# rpsA (Small ribosomal subunit protein bS1) in Pseudomonas aeruginosa

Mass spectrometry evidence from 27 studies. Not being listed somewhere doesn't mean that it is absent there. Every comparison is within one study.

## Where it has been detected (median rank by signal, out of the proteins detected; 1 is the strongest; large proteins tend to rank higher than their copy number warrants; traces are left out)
- cultured cells (Pseudomonas aeruginosa with Pseudomonas phage WCHPA-P1) [no. 17 of 3400 (1 study)]
- cultured cells (Pseudomonas aeruginosa with Pseudomonas phage phiKZ) [no. 16 of 3000 (2 studies, 10 to 23)]
- cultured cells [no. 32 of 2300 (19 studies, middle half 15 to 44)]
- intracellular in epithelial cells (Pseudomonas aeruginosa with Homo sapiens) [no. 52 of 4200 (1 study)]
- cultured cells (Pseudomonas aeruginosa with Achromobacter xylosoxidans) [no. 24 of 840 (1 study)]

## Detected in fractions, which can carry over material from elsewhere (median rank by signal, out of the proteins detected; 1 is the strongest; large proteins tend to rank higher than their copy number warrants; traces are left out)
- cultured cells, cell surface [no. 12 of 930 (1 study)]
- cultured cells, culture medium [no. 16 of 400 (2 studies, 13 to 20)]
- cultured cells, soluble fraction [no. 43 of 2200 (1 study)]
- cultured cells, membranes [no. 71 of 3600 (1 study)]
- cultured cells, extracellular vesicles [no. 49 of 1500 (2 studies, 41 to 57)]
- cultured cells, polyphosphate granule-enriched pellet [no. 38 of 720 (1 study)]
- cultured cells, culture medium (Pseudomonas aeruginosa with Achromobacter xylosoxidans) [no. 29 of 300 (1 study)]
- cultured cells, outer membrane [no. 74 of 490 (1 study)]

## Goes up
- nutrient-replete growth vs 48 h nitrogen starvation — Pseudomonas aeruginosa UCBPP-PA14 cells in MOPS minimal medium — 5.5x (n=4)

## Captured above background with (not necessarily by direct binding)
- 10 µM D3 probe enrichment vs DMSO — streptavidin enrichments of D3 probe-labelled proteins from Pseudomonas aeruginosa PAO1 cells — 2.1x (n=4)